## Mus musculus BSD domain-containing protein 1 (Bsdc1)

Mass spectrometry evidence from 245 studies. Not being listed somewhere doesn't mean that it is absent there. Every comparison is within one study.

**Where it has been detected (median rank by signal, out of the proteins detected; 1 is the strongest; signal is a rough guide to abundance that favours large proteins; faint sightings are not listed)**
• reticulocytes  rank 360 of 2000 (1 study)
• immortalized macrophages  rank 1200 of 4900 (1 study)
• hepatocytes  rank 1700 of 6600 (3 studies, 1400 to 4600)
• quadriceps muscle  rank 1400 of 4000 (1 study)
• sublingual gland  rank 1700 of 3900 (1 study)
• cerebellum  rank 2300 of 6600 (3 studies, 2200 to 3600)
• Paneth cells (Mus musculus with Salmonella enterica)  rank 1900 of 4600 (1 study)
• Paneth cells  rank 1900 of 4600 (1 study)
• femur  rank 2300 of 6200 (1 study)
• submandibular gland  rank 1800 of 3900 (1 study)
• large intestine  rank 2500 of 7300 (1 study)
• renal proximal tubule cells  rank 1300 of 2000 (1 study)
• intestinal crypts  rank 2000 of 4100 (1 study)
• gonadal adipose tissue  rank 2500 of 6400 (1 study)
• Hepa 1-6 cells  rank 2100 of 4500 (1 study)
• muscle  rank 1900 of 3500 (1 study)
• Neuro-2a cells  rank 2800 of 7200 (2 studies, 2500 to 3100)
• pancreatic islets  rank 2800 of 7200 (4 studies, 1900 to 3900)
• cortex  rank 2700 of 6700 (1 study)
• dentate gyrus  rank 2300 of 4700 (1 study)
• colon epithelial cells  rank 2800 of 6800 (3 studies, 2800 to 3600)
• pelvis  rank 2700 of 6100 (1 study)
• hippocampus  rank 2800 of 6600 (12 studies, middle half 2400 to 3900)
• intestine  rank 3000 of 7600 (3 studies, 2400 to 3800)
• forearm bone  rank 2800 of 6400 (1 study)
• full-grown oocytes  rank 2100 of 3400 (1 study)
• midbrain  rank 2500 of 5100 (1 study)
• mini-oocytes  rank 2800 of 6000 (1 study)
• fibroblasts  rank 3300 of 7900 (1 study)
• kidney tubules  rank 2900 of 6100 (2 studies, 2400 to 3300)
• colon  rank 3300 of 8200 (4 studies, 1400 to 5300)
• astrocytes  rank 2900 of 6200 (1 study)
• bone marrow  rank 3200 of 7600 (2 studies, 3100 to 3400)
• round spermatids  rank 3200 of 7000 (1 study)
• lung fibroblasts  rank 3200 of 7100 (1 study)
• spleen  rank 3400 of 7800 (8 studies, middle half 2600 to 4100)
• MII oocytes  rank 2800 of 5200 (2 studies, 2300 to 3300)
• testis  rank 3300 of 7200 (5 studies, 2100 to 4100)
• spinal cord macrophages  rank 3600 of 8400 (1 study)
• spinal cord  rank 3200 of 6900 (1 study)
• striatum  rank 3000 of 6100 (6 studies, 2200 to 4800)
• spermatocytes  rank 3300 of 7000 (1 study)
• liver  rank 3000 of 5700 (41 studies, middle half 2500 to 3900)
• prefrontal cortex  rank 3200 of 6300 (2 studies, 2900 to 3400)
• soleus muscle  rank 2800 of 5000 (2 studies, 2700 to 3000)
• MutuDC cells  rank 3300 of 6400 (1 study)
• NIH-3T3 cells  rank 3400 of 6800 (1 study)
• podocytes  rank 3600 of 7400 (1 study)
• heart left ventricle  rank 3000 of 5000 (1 study)
• mast cells  rank 3400 of 6600 (1 study)
• cortical neurons  rank 3600 of 7000 (2 studies, 3100 to 4000)
• glomerulus  rank 3400 of 6300 (3 studies, 2500 to 5300)
• iKras PDAC cells  rank 3100 of 5100 (1 study)
• subcutaneous white adipose tissue  rank 3600 of 7100 (2 studies, 2600 to 4600)
• cortical neurons (Mus musculus with West Nile virus)  rank 3000 of 4800 (1 study)
• cerebral cortex  rank 3600 of 6900 (6 studies, 1500 to 4700)
• CGR8 cells  rank 3400 of 6000 (1 study)
• embryonic stem cells  rank 3400 of 6000 (10 studies, middle half 3100 to 3900)
• left atrium  rank 3200 of 5500 (1 study)
• stomach  rank 3700 of 7100 (1 study)
• pancreatic cancer cells  rank 3700 of 7100 (1 study)
• heart  rank 3000 of 4800 (8 studies, middle half 2200 to 3300)
• epididymal white adipose tissue  rank 3300 of 5500 (4 studies, 2800 to 4100)
• kidney  rank 3600 of 6700 (9 studies, middle half 3100 to 4400)
• BMA3.1A7 cells  rank 3300 of 5500 (1 study)
• thalamus  rank 4200 of 8800 (1 study)
• MH22a cells  rank 3600 of 6300 (1 study)
• bone marrow-derived macrophages  rank 3800 of 7100 (4 studies, 3400 to 5200)
• colon epithelium (Mus musculus with Citrobacter rodentium)  rank 3600 of 6300 (1 study)
• microglia  rank 3700 of 6700 (6 studies, 1400 to 4600)
• pancreatic cancer organoids  rank 3300 of 5100 (1 study)
• skeletal muscle  rank 3700 of 6500 (3 studies, 2100 to 5100)
• spinal cord stem cell cultures  rank 3200 of 4900 (1 study)
• right atrium  rank 3400 of 5500 (1 study)
• brain  rank 3600 of 6100 (19 studies, middle half 2800 to 3700)
• kidney glomerulus  rank 4300 of 8800 (1 study)
• hypothalamus  rank 3800 of 6700 (4 studies, 2100 to 4500)
• B16 cells  rank 3500 of 5600 (1 study)
• glomeruli  rank 4600 of 9700 (1 study)
• activated B cells  rank 4100 of 7800 (2 studies, 3900 to 4300)
• spermatogonia  rank 4000 of 7300 (1 study)
• liver sinusoidal endothelial cells  rank 3800 of 6500 (1 study)
• skin fibroblasts  rank 3400 of 5400 (1 study)
• retina  rank 4100 of 7700 (1 study)
• late 2-cell embryo  rank 3400 of 5200 (2 studies)
• diaphragm  rank 3700 of 6100 (1 study)
• brown adipose tissue  rank 3600 of 6000 (3 studies, 3000 to 4600)
• pluripotent stem cells  rank 4000 of 7000 (1 study)
• BV-2 cells  rank 4000 of 7100 (2 studies, 3800 to 4300)
• nucleus accumbens  rank 3500 of 5400 (1 study)
• paw skin  rank 4000 of 6900 (2 studies, 3700 to 4300)
• B cells  rank 4200 of 7500 (1 study)
• forebrain  rank 4200 of 7600 (1 study)
• lung  rank 4000 of 6600 (9 studies, middle half 2900 to 4800)
• visceral adipose tissue  rank 4600 of 8700 (1 study)
• late 1-cell embryo  rank 3600 of 5200 (2 studies, 3500 to 3700)
• pancreas  rank 4300 of 7400 (2 studies, 3900 to 4800)
• embryonic fibroblasts  rank 4200 of 6900 (9 studies, middle half 3800 to 4700)
• pancreatic epithelial cells  rank 3700 of 5400 (1 study)
• muscle stem cells  rank 4200 of 6900 (1 study)
• CD8+ T cells  rank 4400 of 7400 (4 studies, 4100 to 4800)
• sciatic nerve  rank 4300 of 7000 (3 studies, 4200 to 4900)
• cytotoxic T cells  rank 4200 of 6600 (1 study)
• gonadal white adipocytes  rank 4600 of 7600 (1 study)
• blood progenitor cells  rank 4700 of 8300 (1 study)
• hippocampal neurons  rank 4500 of 7300 (2 studies, 3700 to 5200)
• embryo head  rank 4600 of 7400 (1 study)
• neuroblastoma tumor  rank 4900 of 8200 (2 studies, 4200 to 5600)
• ML-1 cells  rank 4500 of 7000 (1 study)
• RAW264.7 cells  rank 4300 of 6200 (1 study)
• immortalized bone marrow-derived macrophages  rank 4400 of 6300 (1 study)
• dorsal root ganglion  rank 5200 of 8800 (2 studies, 5100 to 5200)
• CD4+ T cells  rank 4800 of 7500 (2 studies, 4600 to 5000)
• anterior presomitic mesoderm  rank 5000 of 7800 (1 study)
• subcutaneous adipose tissue  rank 5200 of 8700 (1 study)
• somites  rank 5000 of 7800 (1 study)
• hepatoma cells  rank 5300 of 8600 (1 study)
• IMG microglial cells  rank 5000 of 7700 (2 studies, 5000 to 5100)
• MIN6 cells  rank 5200 of 8300 (1 study)
• peritoneal macrophages  rank 4800 of 6800 (1 study)
• T cells  rank 5000 of 7400 (1 study)
• posterior presomitic mesoderm  rank 5000 of 7400 (1 study)
• thymus  rank 5400 of 8000 (1 study)

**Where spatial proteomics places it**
• cytosol  E14TG2a cells

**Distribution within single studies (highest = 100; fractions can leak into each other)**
• liver 100, kidney 78, skeletal muscle 67, heart 67, down to small intestine 31
• dorsal spinal cord 100, paw skin 64, sciatic nerve 62, dorsal root ganglion 48

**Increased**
• anti-CD40 (40 h) vs naive — B cells purified from lymph nodes of adult C57BL/6 mice — 1.7× (n=3)
• anti-IgM + anti-CD40 + IL-4 (40 h) vs naive — B cells purified from lymph nodes of adult C57BL/6 mice — 1.6× (n=3)
• Citrobacter rodentium infection (14 days) vs uninfected, in Dhps floxed mice — isolated colonic epithelial cells of mice — quantified only in floxed infected (n=4)
• 50 nM rapamycin (40 h) vs DMSO in control cells — mouse EPP2 pancreatic cancer cells with doxycycline-induced Cas9 — 1.6× (n=5)
• 50 nM rapamycin (40 h) vs DMSO in Ctu1 knockout cells — mouse EPP2 pancreatic cancer cells with doxycycline-induced Cas9 — 1.7× (n=5)
• 50 nM rapamycin (40 h) vs DMSO in Elp3 knockout cells — mouse EPP2 pancreatic cancer cells with doxycycline-induced Cas9 — 1.7× (n=5)
• Pam3CSK4 priming then transfected Kdo2-lipid A vs untreated — immortalized bone-marrow-derived macrophages from mice — 2.5× (n=3)
• high-fat diet-induced obesity vs chow-fed control — inguinal white adipose tissue of adult male C57BL/6J mice — 2.4× (n=5)
• wild-type Citrobacter rodentium infection vs uninfected — intestinal epithelial cells isolated from the colon of mice — 1.5× (n=2)
• Foxn1 overexpression vs GFP control, both in hypoxia — cultured mouse keratinocytes co-cultured with dermal fibroblasts — 1.6×
• hepatocyte-specific Atg7 knockout vs control — cytoplasmic fraction of livers from 3-month-old C57BL/6 mice — 2.2×
• Neisseria OMVs (50 µg/mL, 24 h) vs PBS — mouse macrophages in culture — 2.1× (n=3)
• IL-4 vs untreated — cultured primary mouse mast cells — 1.6× (n=4)
• IgE and IL-4 vs untreated — cultured primary mouse mast cells — 1.5× (n=4)
• 4F mini-oocytes (day 21) vs in vivo fully grown oocytes — oocyte-like cells (mini-oocytes) induced in culture from mouse embryonic stem cells vs fully grown oocytes collected from ovaries of mice — 1.9× (n=3)
• CpG vs mock — MutuDC dendritic cell line from mouse — 1.6× (n=3)
• E15.5 vs E14 — neocortex lysate of CD-1 mice — 1.6× (n=3)
• beta-cell Vps41 knockout vs floxed control — pancreatic islets of female mice — 1.5× (n=3)
• p300/CBP double knockout (day 5) vs wild type — tibialis anterior skeletal muscle of adult mice — 1.8× (n=3)

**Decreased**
• blastocyst vs full-grown oocyte — blastocysts from C57BL/6J female x PWK/PhJ male mice, cultured in vitro from 8-cell embryos vs full-grown oocytes of C57BL/6J female mice — 3.3× (n=2)
• CD3/CD28 stimulation for 48 h vs not stimulated, Foxk1 knockout — CD8+ T cells from wild-type mice — 1.6× (n=4)
• wild-type C. rodentium-attached cells (6 dpi) vs uninfected — EpCAM+ colonic epithelial cells sorted from distal colon of C57BL/6 mice — 1.7× (n=3)
• CRM12 C. rodentium-attached cells (6 dpi) vs uninfected — EpCAM+ colonic epithelial cells sorted from distal colon of C57BL/6 mice — 1.9× (n=3)
• C. rodentium-attached vs non-attached cells, CRM12 infection at 6 dpi — EpCAM+ colonic epithelial cells sorted from distal colon of C57BL/6 mice — 1.4× (n=3)
• epiblast-like stem cells (72 h) vs 2iL ground state — mouse E14Tg2a embryonic stem cells — quantified only in 2iL ground state (n=3)
• 2iL to serum/LIF for 3 days vs 2iL — mouse E14Tg2a embryonic stem cells — quantified only in 2iL ground state (n=3)
• CHIR99021 only (PD0325901 withdrawn) for 3 days vs 2iL — mouse E14Tg2a embryonic stem cells — quantified only in 2iL control (n=3)
• 120 h vs 0 h — mouse embryonic stem cell-derived gastruloids — quantified only in 0 h (n=3)
• late 1-cell embryos vs MII oocytes — late 1-cell embryos of B6D2F1 mice vs metaphase II oocytes of B6D2F1 mice — 2.3× (n=2)
• liver-specific Lonp1 knockout vs wild type — liver of mice — 1.7× (n=3)
• postnatal day 5 vs day 2 — oocytes isolated from mouse ovaries — 1.7× (n=6)
• cerulein-induced acute pancreatitis vs sham — pancreas of mice — 1.6× (n=6)
• 24 h 2D culture of primary hepatocytes vs whole liver — primary hepatocytes isolated from liver of adult male C57BL/6NTac mice and 2D-cultured vs liver of adult male C57BL/6NTac mice — 2.7× (n=8)

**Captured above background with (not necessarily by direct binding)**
• astrocyte TurboID pull-down vs tdTomato control pull-down, both LPS-injected — streptavidin pull-downs of biotinylated proteins from cortex of adult mice with astrocyte-specific AAV expression — quantified only in TurboID LPS (n=3)

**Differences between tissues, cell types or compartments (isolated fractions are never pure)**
• distal vs proximal colon epithelium — Mus musculus — 2.3× lower (n=4)
• dorsal spinal cord vs dorsal root ganglia — Mus musculus — 2.1× higher (n=6)
• kidney vs liver, ZT7 — Mus musculus nuclear extract — 1.5× higher (n=3)
• left atrium vs left ventricle — heart tissue of mice — 2× higher (n=3)
• right atrium vs right ventricle — heart tissue of mice — 1.7× higher (n=3)

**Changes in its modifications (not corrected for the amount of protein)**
• S310 phosphorylation (Q80Y55): human ULK1 re-expression vs vector control, both starved in HBSS — ULK1/ULK2 double knockout mouse embryonic fibroblasts — 3× higher (n=5)
• S341 phosphorylation (Q80Y55): 450 mOsm/l medium vs 350 mOsm/l control, both at 37 °C — quiescent primary lung fibroblasts from mice, grown to confluence in culture — 2× higher (n=2)
• S341 phosphorylation (Q80Y55): 32 °C vs 37 °C, both in 350 mOsm/l medium — quiescent primary lung fibroblasts from mice, grown to confluence in culture — 1.5× lower (n=2)
• S371 phosphorylation (Q80Y55): HBSS starvation (1 h) vs fed DMEM, in ULK1-re-expressing cells — ULK1/ULK2 double knockout mouse embryonic fibroblasts — 2× higher (n=5)
• S371 phosphorylation (Q80Y55): human ULK1 re-expression vs vector control, both starved in HBSS — ULK1/ULK2 double knockout mouse embryonic fibroblasts — 2.1× higher (n=5)
• S384 phosphorylation (Q80Y55): enalapril and metoprolol vs saline, in sham-operated mice — left ventricle tissue of adult mice — 3× lower (n=6)
• S384 phosphorylation (Q80Y55): 32 °C vs 37 °C, both in 350 mOsm/l medium — quiescent primary lung fibroblasts from mice, grown to confluence in culture — 1.6× lower (n=2)